## VPS18 (Vacuolar sorting protein 18), Arabidopsis thaliana [F4IDS7]

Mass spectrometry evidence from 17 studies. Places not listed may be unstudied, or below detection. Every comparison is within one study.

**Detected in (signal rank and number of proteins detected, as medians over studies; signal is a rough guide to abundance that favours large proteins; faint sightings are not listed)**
- leaf epidermis; rank 1900 of 3700 (1 study)
- leaf epidermis (Arabidopsis thaliana with Fusarium graminearum); rank 2000 of 3600 (1 study)
- root; rank 2800 of 6600 (5 studies, 1800 to 3800)
- seed; rank 3000 of 7800 (1 study)
- shoot; rank 2800 of 6100 (2 studies, 2700 to 2900)
- whole plant; rank 2500 of 4800 (2 studies)
- seedling; rank 2900 of 5400 (5 studies, 1500 to 3700)

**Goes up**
- pNHP2 line vs wild type [leaves of 28-day-old Arabidopsis thaliana plants]: 1.8-fold (n=3)
- 150 mM NaCl for 2 days vs untreated, in Col-0 [seedlings of Arabidopsis thaliana Col-0]: quantified only in Col-0 salt (n=3)
- carbon starvation vs control with carbon [Arabidopsis thaliana Col-0 plants]: 2.1-fold (n=4)
- carbon starvation vs control with carbon, in atg5 knockout [Arabidopsis thaliana plants]: quantified only in atg5 carbon starvation (n=4)
- carbon starvation vs control with carbon, in atg7 knockout [Arabidopsis thaliana plants]: 44-fold (n=4)

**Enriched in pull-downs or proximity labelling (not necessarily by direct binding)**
- YFP-RH3 pull-down vs untransformed control, Pst DC3000 hrcC- inoculated [anti-GFP pull-downs from leaves of adult Arabidopsis thaliana plants inoculated with Pseudomonas syringae pv. tomato DC3000 hrcC-]: quantified only in RH3 hrcC- (n=3)
- TurboID-YFP-LTI6b pull-down vs untagged rhm1-1 background [streptavidin pull-downs from biotin-treated rhm1-1 mutant seedlings expressing TurboID-YFP-LTI6b vs streptavidin pull-downs from biotin-treated rhm1-1 mutant seedlings without TurboID construct]: 8.2-fold (n=3)